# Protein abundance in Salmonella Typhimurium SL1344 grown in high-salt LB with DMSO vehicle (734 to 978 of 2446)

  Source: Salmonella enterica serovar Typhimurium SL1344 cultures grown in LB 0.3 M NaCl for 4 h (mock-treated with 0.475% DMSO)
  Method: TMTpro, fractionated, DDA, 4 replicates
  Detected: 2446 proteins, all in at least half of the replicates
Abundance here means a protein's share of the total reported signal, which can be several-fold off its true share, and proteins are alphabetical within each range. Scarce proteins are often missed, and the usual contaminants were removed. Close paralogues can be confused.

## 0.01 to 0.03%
gene	protein
acrE	acriflavine resistance protein E (protein envc)
aphA	class B acid phosphatase precursor
arcB	
argDa	Acetylornithine/succinyldiaminopimelate aminotransferase
aroB	3-dehydroquinate synthase
aroC	Chorismate synthase
asmA	hypothetical outer membrane assembly protein
basR	two-component response regulator
cbiF	precorrin-4 C11-methyltransferase
cbiH	precorrin-3 C17-methyltransferase
cbiK	sirohydrochlorin cobaltochelatase (ec 4.99.1.3)
cbpA	curved DNA-binding protein
cfa	cyclopropane-fatty-acyl-phospholipid synthase
cheB	Chemotaxis response regulator protein-glutamate methylesterase
cmk	cytidylate kinase
cobT	Nicotinate-nucleotide--dimethylbenzimidazole phosphoribosyltransferase
cspD	cold shock-like protein CspD
csrA	carbon storage regulator
cstAb	probable carbon starvation protein
cueO	possible multicopper oxidase precursor
cysG	siroheme synthase
cysI	sulfite reductase (NADPH) hemoprotein alpha subunit
cysJ	sulfite
cysQ	cysQ protein
dacB	Penicillin-binding protein (D-alanyl-D-alanine carboxypeptidase)
ddlA	D-alanine:D-alanine ligase A
ddlB	D-alanine--D-alanine ligase
def	polypeptide deformylase
deoA	thymidine phosphorylase
dfp	conserved hypothetical protein
dmsA1	hypothetical dimethyl sulphoxide reductase subunit
dmsC	anaerobic dimethyl sulfoxide reductase chain C
dnaA	chromosomal replication initiator protein
dsbC	thiol:disulfide interchange protein
eco	Ecotin precursor.
elaB	conserved hypothetical protein
emrA	multidrug resistance protein A
emrR	hypothetical transcriptional regulator
fadA	small (beta) subunit of the fatty acid-oxidizi
fadE	possible acyl-CoA dehydrogenase
fdhE	FdhE protein
fdoH	formate dehydrogenase-O beta subunit
fdx	ferredoxin
fliF	flagellar basal-body M-ring protein
fliL	flagella biosynthesis protein
folC	folylpolyglutamate synthase
folD	FolD bifunctional protein
FQ312003.1_prot_CBW16267.1_167	hypothetical transcriptional regulator
FQ312003.1_prot_CBW16447.1_347	hypothetical cation efflux pump
FQ312003.1_prot_CBW16965.1_866	conserved hypothetical protein
FQ312003.1_prot_CBW17052.1_953	predicted bacteriophage protein
FQ312003.1_prot_CBW17114.1_1015	conserved hypothetical protein
FQ312003.1_prot_CBW17359.1_1260	hypothetical outer membrane protein
FQ312003.1_prot_CBW17538.1_1442	conserved hypothetical protein
FQ312003.1_prot_CBW17564.1_1468	hypothetical secreted hydrolase
FQ312003.1_prot_CBW17663.1_1567	possible methyltransferase
FQ312003.1_prot_CBW18259.1_2165	hypothetical oxidoreductase
FQ312003.1_prot_CBW18310.1_2216	predicted bacteriophage protein
FQ312003.1_prot_CBW18413.1_2319	hypothetical membrane protein
FQ312003.1_prot_CBW18475.1_2382	hypothetical decarboxylase
FQ312003.1_prot_CBW18559.1_2467	hypothetical exported protein
FQ312003.1_prot_CBW18608.1_2516	hypothetical RNA methyltransferase
FQ312003.1_prot_CBW18735.2_2643	hypothetical repressor protein
FQ312003.1_prot_CBW18746.1_2654	predicted bacteriophage protein
FQ312003.1_prot_CBW18800.1_2708	predicted bacteriophage protein
FQ312003.1_prot_CBW18830.1_2738	hypothetical ATPase
FQ312003.1_prot_CBW18851.1_2759	hypothetical DNA/RNA helicase
FQ312003.1_prot_CBW19225.1_3133	methyl-accepting chemotaxis protein
FQ312003.1_prot_CBW19639.1_3549	hypothetical lipoprotein
FQ312003.1_prot_CBW20484.1_4398	carbamate kinase
fruR	fructose repressor
ftsE	cell division ATP-binding protein FtsE
ftsI	penicillin-binding protein 3 precursor
ftsX	cell division protein
galM	aldose 1-epimerase (mutarotase)
gldA	glycerol dehydrogenase
glgC	glucose-1-phosphate adenylyltransferase
glgX	glycogen operon protein
glnE	adenyl-transferase
gltL	glutamate/aspartate transport ATP-binding protein GltL
gpmB	probable phosphoglycerate mutase 2
grxA	glutaredoxin 1
gsk	inosine-guanosine kinase
gutQ	hypothetical phosphosugar binding protein
helD	helicase IV (75 kD helicase)
hemE	uroporphyrinogen decarboxylase
hemM	Outer-membrane lipoprotein lolB precursor.
hemN	oxygen-independent coproporphyrinogen III oxidase
hflX	HflX protein, hypothetical GTP-binding protein
hilA	invasion protein regulator
hutH	histidine ammonia-lyase
hutU	urocanate hydratase
hypB	hydrogenase isoenzymes formation protein HypB
igaA	Intracellular growth attenuator protein IgaA
ilvA	threonine deaminase
ilvE	branched-chain amino-acid aminotransferase
infA	initiation factor IF-1
iscA	conserved hypothetical protein
ispB	octaprenyl-diphosphate synthase
ispH	LytB protein
kdsB	3-deoxy-manno-octulosonate cytidylyltransferase
ksgA	dimethyladenosine transferase
lnt	apolipoprotein N-acyltransferase
ltaA	L-allo-threonine aldolase
malQ	4-alpha-glucanotransferase
malT	MalT regulatory protein
manA	mannose-6-phosphate isomerase
mdoB	hypothetical phosphoglycerol transferase
mipA	hypothetical outer membrane protein
moaB	molybdenum cofactor biosynthesis protein B
modA	molybdate-binding periplasmic protein precursor
modE	hypothetical molybdenum transport protein ModE
mraW	S-adenosyl-methyltransferase
mrcA	penicillin-binding protein 1A
mtn	MTA/SAH nucleosidase
mug	G/U mismatch-specific DNA glycosylase
mukF	killing factor KicB
murD	UDP-N-acetylmuramoylalanine--D-glutamate ligase
murG	UDP-N-acetylglucosamine--N-acetylmuramyl-
nagA	N-acetylglucosamine-6-phosphate deacetylase
napA	probable nitrate reductase
nuoK	NADH dehydrogenase I chain k
oppF	oligopeptide transport ATP-binding protein (OppF)
orn	oligoribonuclease
panC	Pantoate--beta-alanine ligase
pduA	hypothetical propanediol utilization protein
pdxAb	4-hydroxythreonine-4-phosphate dehydrogenase
pdxH	pyridoxamine 5'-phosphate oxidase
pdxY	pyridoxamine kinase (ec 2.7.1.35) (pm kinase)
pflA	pyruvate formate-lyase 1 activating enzyme
pheA	chorismate mutase-P/prephenate dehydratase
phoN	nonspecific acid phosphatase precursor
phoQ	Virulence sensor histidine kinase PhoQ
pipC	cell invasion protein
pitA	hypothetical low-affinity inorganic phosphate transporter
pmrF	hypothetical lipopolysaccharide modification protein
potA	spermidine/putrescine transport ATP-binding protein PotA (ABC sup
pspB	bacteriophage shock protein B
pstS	periplasmic phosphate-binding protein
pth	Peptidyl-tRNA hydrolase
purF	amidophosphoribosyltransferase
pyrC	Dihydroorotase
rfaL	O-antigen ligase
rfbB	dTDP-glucose 4,6-dehydratase
ribD	riboflavin biosynthesis protein RibD
ribE	riboflavin synthase alpha chain
ribF	riboflavin biosynthesis protein RibF
rlpA	rare lipoprotein A precursor
rnc	Ribonuclease III
rplY	50s ribosomal protein L25
rpmC	50S ribosomal subunit protein L29
rpsV	30S ribosomal protein S22
rseB	sigma-E factor regulatory protein RseB precursor
rsmC	conserved hypothetical protein
rstA	hypothetical two-component response regulator
secF	protein-export membrane protein SecF
selD	Selenide,water dikinase
seqA	seqA protein
sodCa	bacteriophage encoded superoxide dismutase
sohB	hypothetical protease
spoT	guanosine-3',5'-bis(diphosphate) 3'-pyrophosphohydrolase
srfB	virulence protein
tatA	sec-independent protein translocase protein
tdh	threonine 3-dehydrogenase
tehB	tellurite resistance protein TehB
thdF	thiophene and furan oxidation protein
thrC	threonine synthase
thyA	Thymidylate synthase
tldD	TldD protein
tlpA	alpha-helical coiled coil protein
treA	Periplasmic trehalase precursor
trg	methyl-accepting chemotaxis protein III (mcp-iii) (ribose and galactose chemoreceptor protein)
ttrA	tetrathionate reductase subunit A
tyrR	transcriptional regulatory protein TyrR
ubiG	3-demethylubiquinone-9 3-methyltransferase
ung	Uracil-DNA glycosylase
ushA	UDP-sugar hydrolase
uspA	universal stress protein A
vacJ	VacJ lipoprotein precursor
xthA	exodeoxyribonuclease III
yaaA	conserved hypothetical protein
yadR	conserved hypothetical protein
yaeL	hypothetical membrane protein
yajG	hypothetical lipoprotein
yajO	hypothetical oxidoreductase
ybaL	hypothetical transport protein
ybbO	hypothetical oxidoreductase
ybdG	hypothetical membrane protein
ybfF	hypothetical esterase/lipase YbfF
ybgI	conserved hypothetical protein
ybgK	conserved hypothetical protein
ybhC	possible pectinesterase precursor
ybiS	hypothetical exported protein
ybjD	conserved hypothetical protein
ybjP	probable lipoprotein
ycaO	conserved hypothetical protein
ycbB	hypothetical exported protein
ycbL	conserved hypothetical protein
yciG	conserved hypothetical protein
yciN	conserved hypothetical protein
ydaA	conserved hypothetical protein
ydaO	conserved hypothetical protein
ydcG	glucan biosynthesis protein D
yeaA	conserved hypothetical protein
yeaD	conserved hypothetical protein
yeaK	conserved hypothetical protein
yecA	conserved hypothetical protein
yecO	conserved hypothetical protein
yeeZ	conserved hypothetical protein
yegH	hypothetical membrane protein
yegQ	hypothetical protease
yehZ	hypothetical periplasmic protein
yeiA	hypothetical oxidoreductase
yfbQ	hypothetical aminotransferase
yfcB	conserved hypothetical protein
yfgA	hypothetical DNA-binding protein
yfgB	conserved hypothetical protein
ygfZ	conserved hypothetical protein
yghU	possible transferase
ygiB	possible lipoprotein
ygiF	conserved hypothetical protein
yhbG	probable ABC transport protein, ATP-binding component
yhbL	conserved hypothetical protein
yheS	probable ABC transporter ATP-binding protein
yhhX	hypothetical oxidoreductase
yhjJ	hypothetical zinc-protease precursor
yhjL	hypothetical polysaccharide biosynthesis protein subunit C
yiaE	hypothetical 2-hydroxyacid dehydrogenase
yicH	hypothetical exported protein
yidA	conserved hypothetical protein
yigC	conserved hypothetical protein
yihI	conserved hypothetical protein
yihX	hypothetical haloacid dehalogenase-like hydrolase
yjaG	conserved hypothetical protein
yjdC	hypothetical transcriptional regulator
yjeP	hypothetical membrane protein
yjgD	conserved hypothetical protein
yjgP	hypothetical inner membrane protein
yjhP	conserved hypothetical protein
yjiA	conserved hypothetical protein
ymdF	conserved hypothetical protein
yniC	hypothetical hydrolase
yoaB	conserved hypothetical protein
yqjC	hypothetical exported protein
yrdA	hypothetical transferase